**Small ribosomal subunit protein uS13c (RPS13), Arabidopsis thaliana**

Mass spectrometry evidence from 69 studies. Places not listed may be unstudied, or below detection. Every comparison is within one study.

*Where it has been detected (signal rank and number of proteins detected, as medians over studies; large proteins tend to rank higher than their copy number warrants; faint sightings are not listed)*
shoot: rank 390 of 4400 (5 studies, 190 to 3500)
whole plant: rank 460 of 4600 (5 studies, 92 to 850)
seedling: rank 490 of 4000 (19 studies, middle half 420 to 820)
leaf: rank 430 of 2500 (15 studies, middle half 350 to 850)
rosette: rank 480 of 3100 (4 studies, 420 to 750)
seedling (Arabidopsis thaliana with Actinacidiphila cocklensis): rank 450 of 2400 (1 study)
seedling (Arabidopsis thaliana with Actinacidiphila bryophytorum): rank 450 of 2400 (1 study)
mature pollen: rank 980 of 3700 (1 study)
leaf epidermis: rank 1100 of 3700 (1 study)
leaf epidermis (Arabidopsis thaliana with Fusarium graminearum): rank 1300 of 3600 (1 study)
cell suspension culture: rank 2200 of 4800 (1 study)
seed: rank 2900 of 7800 (1 study)
root: rank 2900 of 6600 (3 studies, 2100 to 3400)

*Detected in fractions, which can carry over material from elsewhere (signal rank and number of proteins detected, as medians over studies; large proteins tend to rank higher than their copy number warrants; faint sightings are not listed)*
leaf, cell wall: rank 180 of 2300 (1 study)
leaf, thylakoid membranes: rank 240 of 1100 (3 studies, 150 to 260)
leaf, chloroplasts: rank 300 of 1400 (1 study)
leaf nuclei, nuclear extract: rank 390 of 1600 (1 study)
shoot, thylakoids: rank 540 of 2600 (1 study)
leaf, membranes: rank 570 of 2600 (1 study)
seed, monosomes: rank 930 of 6300 (1 study)
cotyledon, soluble fraction: rank 520 of 1800 (1 study)
inflorescence, nuclei-enriched extract: rank 830 of 3200 (1 study)
chloroplasts: rank 910 of 3700 (1 study)

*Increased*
72 h vs 48 h after imbibition, in seeds of Arabidopsis thaliana Col-0: 2.8× (n=3)
imbibed (48 h) vs after-ripened seeds, monosomal fraction, in seeds of Arabidopsis thaliana accession Col-0: 3.7× (n=3)
clpc1 mutant vs wild type, in seedlings of Arabidopsis thaliana Col-0: 1.7× (n=3)
24 h white light vs 0 h (etiolated), in whole seedlings of Arabidopsis thaliana Col-0 grown 3 days in the dark: 2.5× (n=3)
48 h white light vs 0 h (etiolated), in whole seedlings of Arabidopsis thaliana Col-0 grown 3 days in the dark: 3.5× (n=3)
72 h white light vs 0 h (etiolated), in whole seedlings of Arabidopsis thaliana Col-0 grown 3 days in the dark: 3.8× (n=3)
96 h white light vs 0 h (etiolated), in whole seedlings of Arabidopsis thaliana Col-0 grown 3 days in the dark: 3.7× (n=3)

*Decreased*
simultaneous copper and iron deficiency vs control, in rosette leaves of hydroponically grown Arabidopsis thaliana Col-0 plants: 2× (n=4)
cold (5 °C, 7 days) in the dark vs 20 °C at standard light, both with dexamethasone, in leaves of hydroponically grown Arabidopsis thaliana plants carrying dexamethasone-inducible HvCKX2 (DEX:CKX): 1.6×
Cvi-0 vs Col-0, imbibed seeds, monosomal fraction, in seeds of Arabidopsis thaliana accession Cvi-0 vs seeds of Arabidopsis thaliana accession Col-0: 38× (n=3)
Cvi-0 vs Col-0, imbibed seeds, polysomal fraction, in seeds of Arabidopsis thaliana accession Cvi-0 vs seeds of Arabidopsis thaliana accession Col-0: 5.6× (n=3)
bpg2-2 mutant vs wild type, in 3-day-old Arabidopsis thaliana seedlings: 4.9× (n=3)
heterozygous uS10c deletion vs wild type, in 3-day-old Arabidopsis thaliana seedlings: 1.7× (n=3)
bpg2 mutant with heterozygous uS10c deletion vs wild type, in 3-day-old Arabidopsis thaliana seedlings: 19× (n=3)
lincomycin vs untreated, in gun1-102 mutant, in 6-day-old Arabidopsis thaliana gun1-102 mutant seedlings: quantified only in gun1 control (n=3)
var1-1 mutant vs wild type, under cold stress at 12 °C, in whole Arabidopsis thaliana plants: 3.7× (n=3)
nitrogen starvation vs control with nitrogen, in Arabidopsis thaliana Col-0 plants: 1.8× (n=4)
nitrogen starvation vs control with nitrogen, in atg5 knockout, in Arabidopsis thaliana plants: 4.6× (n=4)
nitrogen starvation vs control with nitrogen, in atg7 knockout, in Arabidopsis thaliana plants: 2.3× (n=4)
nitrogen starvation vs control with nitrogen, in atg8 nine-gene mutant, in Arabidopsis thaliana plants: 2.4× (n=4)

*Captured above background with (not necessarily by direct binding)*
IMTACT affinity-purified vs crude mitochondrial fraction, flower buds, in mitochondria from flower buds of Arabidopsis thaliana expressing the IMTACT construct: quantified only in IMTACT bud (n=4)
UV crosslinked vs non-crosslinked oligo(dT) capture, in oligo(dT) RNA interactome capture pull-downs from leaves of mature Arabidopsis thaliana Col-0 plants: 11× (n=4)
YFP-RH3 pull-down vs untransformed control, Pst DC3000 hrcC- inoculated, in anti-GFP pull-downs from leaves of adult Arabidopsis thaliana plants inoculated with Pseudomonas syringae pv. tomato DC3000 hrcC-: 5.7× (n=3)
YFP-RH3 pull-down vs untransformed control, Pst DC3000 (HopZ1a) inoculated, in anti-GFP pull-downs from leaves of adult Arabidopsis thaliana plants inoculated with Pseudomonas syringae pv. tomato DC3000 (HopZ1a): 5.9× (n=3)
ERC1-TurboID pull-down vs TurboID alone, in streptavidin pull-downs of biotinylated proteins from Arabidopsis thaliana seedlings expressing TurboID: 3.7× (n=3)
RGA-TurboID pull-down vs GFP-TurboID control, in streptavidin pull-downs from Arabidopsis thaliana seedlings expressing RGA-TurboID vs streptavidin pull-downs from Arabidopsis thaliana seedlings expressing GFP-TurboID: 2.1× (n=3)